Glucose-6-phosphate 1-dehydrogenase (ZWF1) in Candida albicans

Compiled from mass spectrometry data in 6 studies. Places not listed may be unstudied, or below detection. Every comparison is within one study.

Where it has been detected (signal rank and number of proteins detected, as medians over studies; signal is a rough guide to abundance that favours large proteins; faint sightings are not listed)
cultured cells; no. 340 of 3600 (3 studies, 130 to 400)
bone marrow-derived macrophages (Mus musculus with Candida albicans); no. 960 of 9300 (1 study)

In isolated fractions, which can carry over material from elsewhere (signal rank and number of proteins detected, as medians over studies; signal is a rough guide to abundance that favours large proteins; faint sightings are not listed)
biofilm, extracellular vesicles; no. 58 of 400 (1 study)
cultured cells, mitochondria; no. 450 of 2000 (1 study)

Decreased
Spider medium vs YNB minimal medium — Candida albicans SC5314 cells — 2.3× (n=4)